# Calf articular cartilage explant secretome: dexamethasone versus untreated

Calf knee cartilage explants were cultured in serum-free medium with or without 100 nM dexamethasone, a synthetic glucocorticoid that acts through the glucocorticoid receptor. Glucocorticoids are injected into arthritic joints, but their effects on cartilage itself are debated. Medium from days 4 to 20 was analysed.

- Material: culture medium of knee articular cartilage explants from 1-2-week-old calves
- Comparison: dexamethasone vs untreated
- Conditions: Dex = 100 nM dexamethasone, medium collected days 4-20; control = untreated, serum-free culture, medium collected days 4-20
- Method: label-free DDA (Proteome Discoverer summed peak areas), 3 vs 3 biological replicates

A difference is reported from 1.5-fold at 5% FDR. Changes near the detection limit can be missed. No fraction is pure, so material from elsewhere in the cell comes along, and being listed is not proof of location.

Of 464 proteins compared, 56 were higher and 105 lower in “Dex” than in “control”.

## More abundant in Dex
{"gene_name": "CCN2", "protein_name": "CCN family member 2", "fold": "28×", "consistent_replicates": "3/3"}
{"gene_name": "NPTX2", "protein_name": "Neuronal pentraxin 2", "fold": "21×", "consistent_replicates": "3/3"}
{"gene_name": "SPOCK1", "protein_name": "SPARC (osteonectin), cwcv and kazal like domains proteoglycan 1", "fold": "13×", "consistent_replicates": "2/2"}
{"gene_name": "ALDH2", "protein_name": "Aldehyde dehydrogenase, mitochondrial", "fold": "10×", "consistent_replicates": "3/3"}
{"gene_name": "IGFBP3", "protein_name": "Insulin-like growth factor-binding protein 3", "fold": "8.6×", "consistent_replicates": "3/3"}
{"gene_name": "LTBP1", "protein_name": "Uncharacterized protein", "fold": "7.4×", "consistent_replicates": "3/3"}
{"gene_name": "SERPINE1", "protein_name": "Plasminogen activator inhibitor 1", "fold": "6.2×", "consistent_replicates": "3/3"}
{"gene_name": "PTX3", "protein_name": "Pentraxin-related protein PTX3", "fold": "5.5×", "consistent_replicates": "3/3"}
{"gene_name": "GSN", "protein_name": "Gelsolin", "fold": "3.7×", "consistent_replicates": "3/3"}
{"gene_name": "FN1", "protein_name": "Embryo-specific fibronectin 1 transcript variant", "fold": "3.6×", "consistent_replicates": "3/3"}
{"gene_name": "ECM1", "protein_name": "ECM1 protein", "fold": "3.4×", "consistent_replicates": "3/3"}
{"gene_name": "YWHAH", "protein_name": "14-3-3 protein eta", "fold": "3.3×", "consistent_replicates": "3/3"}
{"gene_name": "LGMN", "protein_name": "Legumain", "fold": "3.3×", "consistent_replicates": "3/3"}
{"gene_name": "APOD", "protein_name": "Apolipoprotein D", "fold": "3×", "consistent_replicates": "3/3"}
{"gene_name": "CAPG", "protein_name": "Macrophage-capping protein", "fold": "2.9×", "consistent_replicates": "3/3"}
{"gene_name": "PCMT1", "protein_name": "Protein-L-isoaspartate O-methyltransferase", "fold": "2.9×", "consistent_replicates": "3/3"}
{"gene_name": "HNRNPA3", "protein_name": "Uncharacterized protein", "fold": "2.6×", "consistent_replicates": "3/3"}
{"gene_name": "SAA3", "protein_name": "Serum amyloid A-3 protein", "fold": "2.6×", "consistent_replicates": "3/3"}
{"gene_name": "CLIC4", "protein_name": "Chloride intracellular channel protein 4", "fold": "2.6×", "consistent_replicates": "3/3"}
{"gene_name": "CAPZB", "protein_name": "F-actin-capping protein subunit beta", "fold": "2.4×", "consistent_replicates": "3/3"}
{"gene_name": "TNFRSF6B", "protein_name": "TNF receptor superfamily member 6b", "fold": "2.4×", "consistent_replicates": "3/3"}
{"gene_name": "SPARC", "protein_name": "SPARC", "fold": "2.3×", "consistent_replicates": "3/3"}
{"gene_name": "SPON1", "protein_name": "Spondin-1", "fold": "2.2×", "consistent_replicates": "3/3"}
{"gene_name": "EFEMP1", "protein_name": "EGF-containing fibulin-like extracellular matrix protein 1", "fold": "2.2×", "consistent_replicates": "3/3"}
{"gene_name": "PLOD1", "protein_name": "Procollagen-lysine,2-oxoglutarate 5-dioxygenase 1", "fold": "2.2×", "consistent_replicates": "3/3"}
{"gene_name": "PYGL", "protein_name": "Glycogen phosphorylase, liver form", "fold": "2.1×", "consistent_replicates": "3/3"}
{"gene_name": "COL1A1", "protein_name": "Collagen alpha-1(I) chain", "fold": "2.1×", "consistent_replicates": "3/3"}
{"gene_name": "LOC788457", "protein_name": "Uncharacterized protein", "fold": "2×", "consistent_replicates": "3/3"}
{"gene_name": "EZR", "protein_name": "Ezrin", "fold": "2×", "consistent_replicates": "3/3"}
{"gene_name": "DBI", "protein_name": "Acyl-CoA-binding protein", "fold": "1.9×", "consistent_replicates": "3/3"}
{"gene_name": "ARHGDIA", "protein_name": "Rho GDP-dissociation inhibitor 1", "fold": "1.9×", "consistent_replicates": "3/3"}
{"gene_name": "FABP5", "protein_name": "Fatty acid-binding protein 5", "fold": "1.8×", "consistent_replicates": "3/3"}
{"gene_name": "LASP1", "protein_name": "LIM and SH3 domain protein 1", "fold": "1.8×", "consistent_replicates": "3/3"}
{"gene_name": "RUSC1", "protein_name": "Uncharacterized protein", "fold": "1.8×", "consistent_replicates": "3/3"}
{"gene_name": "CYR61", "protein_name": "Cysteine rich angiogenic inducer 61", "fold": "1.8×", "consistent_replicates": "3/3"}
{"gene_name": "YWHAQ", "protein_name": "14-3-3 protein theta", "fold": "1.8×", "consistent_replicates": "3/3"}
{"gene_name": "ALDOC", "protein_name": "Fructose-bisphosphate aldolase", "fold": "1.8×", "consistent_replicates": "3/3"}
{"gene_name": "ADAMTSL4", "protein_name": "ADAMTS like 4", "fold": "1.7×", "consistent_replicates": "3/3"}
{"gene_name": "IGFBP7", "protein_name": "Insulin like growth factor binding protein 7", "fold": "1.7×", "consistent_replicates": "3/3"}
{"gene_name": "PGM1", "protein_name": "Phosphoglucomutase-1", "fold": "1.7×", "consistent_replicates": "3/3"}
{"gene_name": "PPIA", "protein_name": "Peptidyl-prolyl cis-trans isomerase A", "fold": "1.6×", "consistent_replicates": "3/3"}
{"gene_name": "LGALS3", "protein_name": "Galectin", "fold": "1.6×", "consistent_replicates": "3/3"}
{"gene_name": "PRG4", "protein_name": "Proteoglycan 4", "fold": "1.6×", "consistent_replicates": "3/3"}
{"gene_name": "YWHAB", "protein_name": "14-3-3 protein beta/alpha", "fold": "1.6×", "consistent_replicates": "3/3"}
{"gene_name": "HMGB1", "protein_name": "High mobility group protein B1", "fold": "1.6×", "consistent_replicates": "3/3"}
{"gene_name": "MSN", "protein_name": "Moesin", "fold": "1.6×", "consistent_replicates": "3/3"}
{"gene_name": "CFL1", "protein_name": "Cofilin-1", "fold": "1.6×", "consistent_replicates": "3/3"}
{"gene_name": "G3X6S5", "protein_name": "Uncharacterized protein", "fold": "1.6×", "consistent_replicates": "3/3"}
{"gene_name": "HSPE1", "protein_name": "10 kDa heat shock protein, mitochondrial", "fold": "1.6×", "consistent_replicates": "3/3"}
{"gene_name": "ENO1", "protein_name": "Alpha-enolase", "fold": "1.5×", "consistent_replicates": "3/3"}
{"gene_name": "E1B9F6", "protein_name": "Elongation factor 1-alpha", "fold": "1.5×", "consistent_replicates": "3/3"}
{"gene_name": "ME1", "protein_name": "Malic enzyme", "fold": "1.5×", "consistent_replicates": "3/3"}
{"gene_name": "PGK1", "protein_name": "Phosphoglycerate kinase 1", "fold": "1.5×", "consistent_replicates": "3/3"}
{"gene_name": "C1S", "protein_name": "Complement C1s subcomponent", "fold": "1.5×", "consistent_replicates": "3/3"}
{"gene_name": "PGAM1", "protein_name": "Phosphoglycerate mutase 1", "fold": "1.5×", "consistent_replicates": "3/3"}

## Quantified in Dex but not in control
{"gene": "ANGPTL7", "name": "Angiopoietin-related protein 7", "replicates_detected": "3/3"}

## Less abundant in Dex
{"symbol": "CRISPLD1", "description": "CRISPLD1 protein", "fold": "110×", "consistent_replicates": "3/3"}
{"symbol": "IGFBP4", "description": "Insulin-like growth factor-binding protein 4", "fold": "79×", "consistent_replicates": "3/3"}
{"symbol": "SERBP1", "description": "SERPINE1 mRNA binding protein 1", "fold": "44×", "consistent_replicates": "3/3"}
{"symbol": "GPC1", "description": "Glypican-1", "fold": "13×", "consistent_replicates": "3/3"}
{"symbol": "ABI3BP", "description": "ABI family, member 3 (NESH) binding protein", "fold": "11×", "consistent_replicates": "3/3"}
{"symbol": "CHRDL2", "description": "Chordin-like 2", "fold": "9.4×", "consistent_replicates": "3/3"}
{"symbol": "ORM1", "description": "Alpha-1-acid glycoprotein", "fold": "9.4×", "consistent_replicates": "3/3"}
{"symbol": "SULF2", "description": "Sulfatase 2", "fold": "8.2×", "consistent_replicates": "3/3"}
{"symbol": "METRNL", "description": "Meteorin like, glial cell differentiation regulator", "fold": "7.4×", "consistent_replicates": "2/2"}
{"symbol": "F1N3L5", "description": "Uncharacterized protein", "fold": "7.2×", "consistent_replicates": "3/3"}
{"symbol": "PTGDS", "description": "Prostaglandin-H2 D-isomerase", "fold": "6.7×", "consistent_replicates": "3/3"}
{"symbol": "THBS2", "description": "Thrombospondin-2", "fold": "6.6×", "consistent_replicates": "3/3"}
{"symbol": "C1QTNF3", "description": "C1QTNF3 protein", "fold": "6.6×", "consistent_replicates": "3/3"}
{"symbol": "SCG5", "description": "Secretogranin V", "fold": "6.3×", "consistent_replicates": "3/3"}
{"symbol": "F6QEL0", "description": "Cystatin", "fold": "6×", "consistent_replicates": "3/3"}
{"symbol": "LTBP3", "description": "Latent transforming growth factor beta binding protein 3", "fold": "5.2×", "consistent_replicates": "3/3"}
{"symbol": "COL3A1", "description": "Collagen alpha-1(III) chain", "fold": "5×", "consistent_replicates": "3/3"}
{"symbol": "EDIL3", "description": "EGF like repeats and discoidin domains 3", "fold": "5×", "consistent_replicates": "3/3"}
{"symbol": "CTHRC1", "description": "Collagen triple helix repeat containing 1", "fold": "5×", "consistent_replicates": "3/3"}
{"symbol": "CSGALNACT1", "description": "Hexosyltransferase", "fold": "4.9×", "consistent_replicates": "3/3"}
{"symbol": "APP", "description": "Amyloid beta (A4) protein", "fold": "4.7×", "consistent_replicates": "3/3"}
{"symbol": "NT5E", "description": "5'-nucleotidase", "fold": "4.7×", "consistent_replicates": "3/3"}
{"symbol": "GAS6", "description": "Growth arrest specific 6", "fold": "4.4×", "consistent_replicates": "3/3"}
{"symbol": "GREM1", "description": "Gremlin", "fold": "4.4×", "consistent_replicates": "3/3"}
{"symbol": "GDF6", "description": "Growth/differentiation factor 6", "fold": "4.3×", "consistent_replicates": "3/3"}
{"symbol": "NUCB1", "description": "Nucleobindin-1", "fold": "4.2×", "consistent_replicates": "3/3"}
{"symbol": "H1-3", "description": "Histone H1.3", "fold": "4.1×", "consistent_replicates": "3/3"}
{"symbol": "CNMD", "description": "Leukocyte cell-derived chemotaxin 1", "fold": "3.9×", "consistent_replicates": "3/3"}
{"symbol": "CDON", "description": "Cell adhesion associated, oncogene regulated", "fold": "3.8×", "consistent_replicates": "3/3"}
{"symbol": "FBN1", "description": "Fibrillin-1", "fold": "3.5×", "consistent_replicates": "3/3"}
{"symbol": "APOE", "description": "Apolipoprotein E", "fold": "3.3×", "consistent_replicates": "3/3"}
{"symbol": "SMOC2", "description": "Uncharacterized protein", "fold": "3.3×", "consistent_replicates": "3/3"}
{"symbol": "CD9", "description": "CD9 antigen", "fold": "3.3×", "consistent_replicates": "3/3"}
{"symbol": "LTBP2", "description": "Latent-transforming growth factor beta-binding protein 2", "fold": "3.1×", "consistent_replicates": "3/3"}
{"symbol": "MFGE8", "description": "Lactadherin", "fold": "3×", "consistent_replicates": "3/3"}
{"symbol": "LAMA4", "description": "Uncharacterized protein", "fold": "2.7×", "consistent_replicates": "3/3"}
{"symbol": "COL9A2", "description": "Collagen type IX alpha 2 chain", "fold": "2.7×", "consistent_replicates": "3/3"}
{"symbol": "CLEC11A", "description": "C-type lectin domain containing 11A", "fold": "2.6×", "consistent_replicates": "3/3"}
{"symbol": "PROS1", "description": "Vitamin K-dependent protein S", "fold": "2.6×", "consistent_replicates": "3/3"}
{"symbol": "PLXDC2", "description": "Plexin domain containing 2", "fold": "2.6×", "consistent_replicates": "3/3"}
{"symbol": "RPS20", "description": "Small ribosomal subunit protein uS10", "fold": "2.5×", "consistent_replicates": "3/3"}
{"symbol": "PXYLP1", "description": "2-phosphoxylose phosphatase 1", "fold": "2.5×", "consistent_replicates": "3/3"}
{"symbol": "SUSD5", "description": "Sushi domain containing 5", "fold": "2.5×", "consistent_replicates": "3/3"}
{"symbol": "COL14A1", "description": "Collagen type XIV alpha 1 chain", "fold": "2.4×", "consistent_replicates": "3/3"}
{"symbol": "THBS3", "description": "Thrombospondin 3", "fold": "2.4×", "consistent_replicates": "3/3"}
{"symbol": "COL11A2", "description": "Collagen alpha-2(XI) chain", "fold": "2.4×", "consistent_replicates": "3/3"}
{"symbol": "IGFBP5", "description": "Insulin-like growth factor-binding protein 5", "fold": "2.4×", "consistent_replicates": "3/3"}
{"symbol": "SMOC1", "description": "SPARC related modular calcium binding 1", "fold": "2.3×", "consistent_replicates": "3/3"}
{"symbol": "AEBP1", "description": "AE binding protein 1", "fold": "2.3×", "consistent_replicates": "3/3"}
{"symbol": "IGF2", "description": "Insulin-like growth factor 2", "fold": "2.3×", "consistent_replicates": "3/3"}
{"symbol": "VEGFA", "description": "Vascular endothelial growth factor A", "fold": "2.2×", "consistent_replicates": "3/3"}
{"symbol": "HSPG2", "description": "Heparan sulfate proteoglycan 2", "fold": "2.2×", "consistent_replicates": "3/3"}
{"symbol": "COL5A1", "description": "Collagen type V alpha 1 chain", "fold": "2.2×", "consistent_replicates": "3/3"}
{"symbol": "HAPLN3", "description": "Hyaluronan and proteoglycan link protein 3", "fold": "2.2×", "consistent_replicates": "3/3"}
{"symbol": "FMOD", "description": "Fibromodulin", "fold": "2.2×", "consistent_replicates": "3/3"}
{"symbol": "PCOLCE2", "description": "Procollagen C-endopeptidase enhancer 2", "fold": "2.1×", "consistent_replicates": "3/3"}
{"symbol": "HTRA1", "description": "Serine protease HTRA1", "fold": "2.1×", "consistent_replicates": "3/3"}
{"symbol": "COL16A1", "description": "Collagen type XVI alpha 1 chain", "fold": "2.1×", "consistent_replicates": "3/3"}
{"symbol": "F1N2N1", "description": "Uncharacterized protein", "fold": "2.1×", "consistent_replicates": "3/3"}
{"symbol": "MGP", "description": "Matrix Gla protein", "fold": "2.1×", "consistent_replicates": "3/3"}
{"symbol": "TIMP2", "description": "Metalloproteinase inhibitor 2", "fold": "2.1×", "consistent_replicates": "3/3"}
{"symbol": "SDF4", "description": "45 kDa calcium-binding protein", "fold": "2×", "consistent_replicates": "3/3"}
{"symbol": "NID2", "description": "Nidogen 2", "fold": "2×", "consistent_replicates": "3/3"}
{"symbol": "MMP3", "description": "Matrix metalloproteinase", "fold": "2×", "consistent_replicates": "3/3"}
{"symbol": "LECT2", "description": "Leukocyte cell-derived chemotaxin-2", "fold": "2×", "consistent_replicates": "3/3"}
{"symbol": "MATN1", "description": "Matrilin-1", "fold": "2×", "consistent_replicates": "3/3"}
{"symbol": "SEMA3C", "description": "Semaphorin-3C", "fold": "2×", "consistent_replicates": "3/3"}
{"symbol": "THBS1", "description": "Thrombospondin-1", "fold": "2×", "consistent_replicates": "3/3"}
{"symbol": "EFEMP2", "description": "EGF-containing fibulin-like extracellular matrix protein 2", "fold": "2×", "consistent_replicates": "3/3"}
{"symbol": "CLU", "description": "Clusterin", "fold": "2×", "consistent_replicates": "3/3"}
{"symbol": "FBLN1", "description": "Fibulin-1", "fold": "1.9×", "consistent_replicates": "3/3"}
{"symbol": "COL15A1", "description": "Collagen type XV alpha 1 chain", "fold": "1.9×", "consistent_replicates": "3/3"}
{"symbol": "COL12A1", "description": "Collagen alpha-1(XII) chain", "fold": "1.9×", "consistent_replicates": "3/3"}
{"symbol": "CHAD", "description": "Chondroadherin", "fold": "1.9×", "consistent_replicates": "3/3"}
{"symbol": "SERPINB1", "description": "Leukocyte elastase inhibitor", "fold": "1.9×", "consistent_replicates": "3/3"}
{"symbol": "COL9A1", "description": "Collagen type IX alpha 1 chain", "fold": "1.9×", "consistent_replicates": "3/3"}
{"symbol": "FRZB", "description": "Secreted frizzled-related protein 3", "fold": "1.9×", "consistent_replicates": "3/3"}
{"symbol": "FKBP9", "description": "Peptidyl-prolyl cis-trans isomerase FKBP9", "fold": "1.9×", "consistent_replicates": "3/3"}
{"symbol": "LOC504773", "description": "Regakine-1", "fold": "1.8×", "consistent_replicates": "3/3"}
{"symbol": "CYTL1", "description": "Cytokine like 1", "fold": "1.8×", "consistent_replicates": "3/3"}
{"symbol": "GALNT2", "description": "Polypeptide N-acetylgalactosaminyltransferase", "fold": "1.8×", "consistent_replicates": "3/3"}
{"symbol": "ENPP2", "description": "Autotaxin", "fold": "1.8×", "consistent_replicates": "3/3"}
{"symbol": "C3", "description": "Complement C3", "fold": "1.8×", "consistent_replicates": "3/3"}
{"symbol": "CCL16", "description": "C-C motif chemokine", "fold": "1.7×", "consistent_replicates": "3/3"}
{"symbol": "LUM", "description": "Lumican", "fold": "1.7×", "consistent_replicates": "3/3"}
{"symbol": "SERPING1", "description": "Uncharacterized protein", "fold": "1.7×", "consistent_replicates": "3/3"}
{"symbol": "MATN4", "description": "Matrilin 4", "fold": "1.7×", "consistent_replicates": "3/3"}
{"symbol": "DCN", "description": "Decorin", "fold": "1.7×", "consistent_replicates": "3/3"}
{"symbol": "RNASE4", "description": "Ribonuclease 4", "fold": "1.7×", "consistent_replicates": "3/3"}
{"symbol": "EMILIN1", "description": "Elastin microfibril interfacer 1", "fold": "1.6×", "consistent_replicates": "3/3"}
{"symbol": "COL11A1", "description": "Collagen alpha-1(XI) chain", "fold": "1.6×", "consistent_replicates": "3/3"}
{"symbol": "B2M", "description": "Beta-2-microglobulin", "fold": "1.6×", "consistent_replicates": "3/3"}
{"symbol": "QSOX1", "description": "Sulfhydryl oxidase", "fold": "1.6×", "consistent_replicates": "3/3"}
{"symbol": "LTBP4", "description": "Latent transforming growth factor beta binding protein 4", "fold": "1.6×", "consistent_replicates": "3/3"}
{"symbol": "BGN", "description": "Biglycan", "fold": "1.6×", "consistent_replicates": "3/3"}
{"symbol": "HIST1H2BM", "description": "Histone H2B", "fold": "1.6×", "consistent_replicates": "3/3"}
{"symbol": "PDGFRL", "description": "Platelet-derived growth factor receptor-like protein", "fold": "1.6×", "consistent_replicates": "3/3"}
{"symbol": "LOXL2", "description": "Lysyl oxidase homolog 2", "fold": "1.6×", "consistent_replicates": "3/3"}
{"symbol": "MIA", "description": "Melanoma-derived growth regulatory protein", "fold": "1.6×", "consistent_replicates": "3/3"}
{"symbol": "SCUBE2", "description": "Signal peptide, CUB domain and EGF like domain containing 2", "fold": "1.5×", "consistent_replicates": "3/3"}
{"symbol": "PCOLCE", "description": "Procollagen C-endopeptidase enhancer", "fold": "1.5×", "consistent_replicates": "3/3"}
{"symbol": "IGFBP6", "description": "Insulin-like growth factor-binding protein 6", "fold": "1.5×", "consistent_replicates": "3/3"}
{"symbol": "VCAN", "description": "Versican core protein", "fold": "1.5×", "consistent_replicates": "3/3"}
{"symbol": "RARRES2", "description": "Retinoic acid receptor responder protein 2", "fold": "1.5×", "consistent_replicates": "3/3"}
{"symbol": "HAPLN1", "description": "Hyaluronan and proteoglycan link protein 1", "fold": "1.5×", "consistent_replicates": "3/3"}

Known glucocorticoid-responsive genes are released more: CCN2 (connective tissue growth factor), plasminogen activator inhibitor 1, pentraxin 3 and IGFBP3, along with neuronal pentraxin 2. Release of CRISPLD1, IGFBP4, glypican-1 and sulfatase 2 drops sharply.